== calcium-binding mitochondrial carrier protein Aralar1 isoform X4 (XP_020931181.1), Sus scrofa ==

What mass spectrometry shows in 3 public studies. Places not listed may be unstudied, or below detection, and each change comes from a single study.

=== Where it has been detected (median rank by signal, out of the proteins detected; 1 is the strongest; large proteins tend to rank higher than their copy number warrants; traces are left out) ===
- heart — rank 160 of 1300 (2 studies, 140 to 180)
- skeletal muscle (thigh) — rank 200 of 1700 (1 study)
- skeletal muscle (upper arm) — rank 220 of 1600 (1 study)
- biceps femoris muscle — rank 230 of 910 (1 study)
- triceps brachii muscle — rank 260 of 950 (1 study)
- skeletal muscle — rank 380 of 1800 (2 studies, 250 to 510)
- muscle satellite cells — rank 1600 of 2700 (1 study)

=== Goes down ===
- DMD exon 52 deletion vs wild type, younger than 1 week [skeletal muscle of domestic pigs]: 3.7x (n=4)
- DMD exon 52 deletion vs wild type, older than 6 months [skeletal muscle of domestic pigs]: 2.5x (n=2)